**Indole-3-lactic acid**

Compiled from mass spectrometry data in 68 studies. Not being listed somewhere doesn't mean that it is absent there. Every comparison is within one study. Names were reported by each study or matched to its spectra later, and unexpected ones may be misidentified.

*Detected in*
• blood serum (Mus musculus) — 13 studies
• blood plasma (Homo sapiens) — 10 studies
• liver (Mus musculus) — 8 studies
• blood serum (Homo sapiens) — 6 studies
• blood plasma (Mus musculus) — 6 studies
• heart (Mus musculus) — 4 studies
• kidney (Mus musculus) — 3 studies
• L1 larva (Caenorhabditis elegans) — 2 studies
• lung (Mus musculus) — 2 studies
• brain (Mus musculus) — 2 studies
• feces (Mus musculus) — 2 studies
• blood plasma (Rattus norvegicus) — 2 studies
• blood plasma (Bos taurus) — 1 study
• uterine fluid (Bos taurus) — 1 study
• cultured cells (Escherichia coli) — 1 study
• feces (Felis catus) — 1 study
• liver (Homo sapiens) — 1 study
• left ventricle (Homo sapiens) — 1 study
• feces (Homo sapiens) — 1 study
• esophagus (Homo sapiens) — 1 study
• urine (Homo sapiens) — 1 study
• HEK293 cells (Homo sapiens) — 1 study
• clear cell renal cell carcinoma (Homo sapiens) — 1 study
• kidney (Homo sapiens) — 1 study
• blood plasma (Mirounga angustirostris) — 1 study
• blood serum (Mus musculus with Pseudomonas aeruginosa) — 1 study
• cecal contents (Mus musculus with Clostridium sporogenes) — 1 study
• feces (Mus musculus with Clostridium sporogenes) — 1 study
• urine (Mus musculus) — 1 study
• urine (Mus musculus with Clostridium sporogenes) — 1 study
• cecal contents (Mus musculus with Bacteroides thetaiotaomicron with Clostridium sporogenes with Escherichia coli) — 1 study
• cecal contents (Mus musculus with Bacteroides thetaiotaomicron with Clostridium sporogenes with Escherichia coli with Clostridioides difficile) — 1 study
• tumor-infiltrating neutrophils (Mus musculus) — 1 study
• Fh1fl/fl cells (Mus musculus) — 1 study
• Fh1-/- cells (Mus musculus) — 1 study
• heart (Rattus norvegicus) — 1 study
• liver (Rattus norvegicus) — 1 study
• blood serum (Rattus norvegicus) — 1 study
• esophageal epithelium (Rattus norvegicus) — 1 study
• lung (Rattus norvegicus) — 1 study
• feces (Sus scrofa) — 1 study
• feces (Sus scrofa with Escherichia coli) — 1 study
• wine (Vitis vinifera) — 1 study
• feces (microbial community with Canis lupus familiaris) — 1 study

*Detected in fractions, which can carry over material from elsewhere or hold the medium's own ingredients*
• cultured cells, culture medium (Eggerthella lenta) — 1 study
• HL-1 cells, culture medium (Mus musculus) — 1 study
• heart interstitial fluid, interstitial fluid (Mus musculus) — 1 study
• kidney interstitial fluid, interstitial fluid (Mus musculus) — 1 study
• liver interstitial fluid, interstitial fluid (Mus musculus) — 1 study
• lung interstitial fluid, interstitial fluid (Mus musculus) — 1 study
• reactor water, culture medium (microbial community) — 1 study

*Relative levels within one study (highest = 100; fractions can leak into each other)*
• Mus musculus: kidney 100, liver 17, heart 13, lung 12
• Mus musculus: kidney interstitial fluid interstitial fluid 100, lung interstitial fluid interstitial fluid 26, liver interstitial fluid interstitial fluid 18, heart interstitial fluid interstitial fluid 16

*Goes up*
• blood plasma of fasting northern elephant seals | 60 min vs 0 min of insulin infusion, late fasting | 2.9× (n=4)
• serum of germ-free Swiss Webster mice mono-colonized with Clostridium sporogenes | fldC mutant vs wild-type Clostridium sporogenes colonization | 3.2× (n=5)
• cecal contents of germ-free Swiss Webster mice mono-colonized with Clostridium sporogenes | fldC mutant vs wild-type Clostridium sporogenes colonization | 190× (n=5)
• feces of germ-free Swiss Webster mice mono-colonized with Clostridium sporogenes | fldC mutant vs wild-type Clostridium sporogenes colonization | 120× (n=5)
• feces of adult male C57BL/6J mice | conventionally raised vs germ-free | 6.6× (n=9)
• urine of germ-free Swiss Webster mice mono-colonized with Clostridium sporogenes | fldC mutant vs wild-type Clostridium sporogenes colonization | 31× (n=3)
• uterine fluid of Holstein dairy cows | cows with metritis vs matched cows without metritis, on the day of metritis diagnosis | 2.8× (n=52)

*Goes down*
• serum of 15-month-old male mice | 16 h fast vs fed, SIRT1 overexpression | 1.6× (n=7)
• feces of healthy adult domestic shorthair cats | clindamycin with placebo (days 26-28) vs baseline | 9.7× (n=8)
• feces of healthy adult domestic shorthair cats | clindamycin with synbiotic (days 26-28) vs baseline | 4.6× (n=8)
• feces of healthy adult domestic shorthair research cats | clindamycin with placebo (end of 21-day treatment) vs baseline | 2.8× (n=4)
• human feces | colorectal adenoma vs healthy controls | 2.4× (n=30)

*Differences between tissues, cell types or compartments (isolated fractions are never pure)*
• Mus musculus | kidney vs heart | 5.2× higher (n=8)
• Mus musculus interstitial fluid | kidney vs heart interstitial fluid | 4.8× higher (n=8)
• Mus musculus interstitial fluid | lung vs heart interstitial fluid | 2× higher (n=8)